## Pdzrn3 (E3 ubiquitin-protein ligase PDZRN3) in Mus musculus

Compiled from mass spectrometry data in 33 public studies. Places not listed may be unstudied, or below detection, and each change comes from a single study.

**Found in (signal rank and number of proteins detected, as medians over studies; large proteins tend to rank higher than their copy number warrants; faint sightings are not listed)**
* iKras PDAC cells	no. 440 of 5100 (1 study)
* NCU10K cells	no. 420 of 3600 (1 study)
* B16-F10 cells	no. 1600 of 7400 (1 study)
* cortical GFP-negative cells	no. 1600 of 3900 (2 studies, 1300 to 1900)
* thoracic aorta	no. 2600 of 7900 (1 study)
* submandibular gland	no. 1800 of 3600 (1 study)
* muscle stem cells	no. 2600 of 6900 (1 study)
* colon	no. 3500 of 8800 (1 study)
* NIH-3T3 cells	no. 2700 of 4900 (3 studies, 280 to 2900)
* C2C12 cells	no. 3600 of 7200 (1 study)
* somites	no. 3900 of 7500 (1 study)
* kidney tubules	no. 3700 of 6600 (1 study)
* embryo head	no. 4100 of 7400 (1 study)
* cerebral cortex	no. 4100 of 7500 (2 studies, 3400 to 4800)
* anterior presomitic mesoderm	no. 4300 of 7500 (1 study)
* primary neurons	no. 4800 of 9200 (1 study)
* pancreatic epithelial cells	no. 3700 of 5400 (1 study)
* fibroblasts	no. 4600 of 7900 (1 study)
* tenocytes	no. 4200 of 6200 (1 study)
* subcutaneous adipose tissue	no. 5100 of 8700 (1 study)
* cortical neurons	no. 5200 of 8600 (1 study)
* visceral adipose tissue	no. 5400 of 8700 (1 study)
* brain	no. 5900 of 9900 (1 study)
* posterior presomitic mesoderm	no. 5400 of 7800 (1 study)

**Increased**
* decellularized extracellular matrix of colon from mice; DSS colitis day 10 vs healthy: 1.8x (n=5)
* sorted male germ cells from mouse testis; zygotene vs leptotene spermatocytes: 1.7x (n=3)

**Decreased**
* mouse C3H10T1/2 cells; Acly shRNA knockdown vs control: 2.5x (n=3)
* mouse embryonic fibroblasts and early iPSC colonies during reprogramming with Yamanaka factors; day 3 vs day 0 of reprogramming, wild-type: 2x (n=3)
* sorted male germ cells from mouse testis; round spermatids vs late diplotene spermatocytes: 1.9x (n=3)

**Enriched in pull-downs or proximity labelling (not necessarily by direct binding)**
* streptavidin pull-downs of biotinylated proteins from mouse cortical neurons; PSD95 turboID vs cytosolic turboID: 7x (n=2)
* streptavidin pull-downs of biotinylated proteins from mouse cortical neurons; Homer1 turboID vs cytosolic turboID: 3.3x (n=2)
* streptavidin pull-downs of biotinylated proteins from mouse cortical neurons; PSD95 turboID vs no turboID: quantified only in PSD95 turboID (n=2)
* biotinylated proteins captured from hippocampal CA1 pyramidal neurons of mice; PSD95 intrabody-TurboID vs control TurboID, wild-type mice, 6 months: quantified only in WT 6m PSD95 (n=4)
* biotinylated proteins captured from hippocampal CA1 pyramidal neurons of mice; PSD95 intrabody-TurboID vs control TurboID, AppNL-G-F mice, 6 months: quantified only in APP 6m PSD95 (n=4)
* streptavidin pull-downs from somatosensory cortex of Tlx3-Cre mice (layer 5 IT neurons); PSD-targeted TurboID vs cytoplasmic TurboID: 3.4x (n=3)
* streptavidin pull-downs from somatosensory cortex of Sim1-Cre mice (layer 5 PT neurons); PSD-targeted TurboID vs cytoplasmic TurboID: 2.1x (n=3)

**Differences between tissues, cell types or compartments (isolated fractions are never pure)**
* Mus musculus; GFP-positive interneurons vs GFP-negative cells, both sham: 2.2x lower (n=6)
* Mus musculus; posterior PSM vs anterior PSM: 10x lower (n=3)

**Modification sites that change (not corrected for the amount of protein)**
* S775 phosphorylation (Q69ZS0): mouse 3T3-L1 adipocytes differentiated in culture; dexamethasone vs untreated, both insulin-stimulated: 1.8x lower (n=4)
* S775 phosphorylation (Q69ZS0): mouse 3T3-L1 adipocytes differentiated in culture; TNF vs untreated, both insulin-stimulated: 1.5x higher (n=4)
* S775 phosphorylation (Q69ZS0): mouse 3T3-L1 adipocytes differentiated in culture; dexamethasone vs untreated, both unstimulated: 2.1x lower (n=4)
* S775 phosphorylation (Q69ZS0): quiescent primary lung fibroblasts from mice, grown to confluence in culture; 32 °C vs 37 °C, both in 350 mOsm/l medium: 1.3x higher (n=2)
* S845+S849 phosphorylation (Q69ZS0): cortex of 4-6 week-old mice; TrkC D240A;D242A knock-in vs wild type: 1.6x higher (n=4)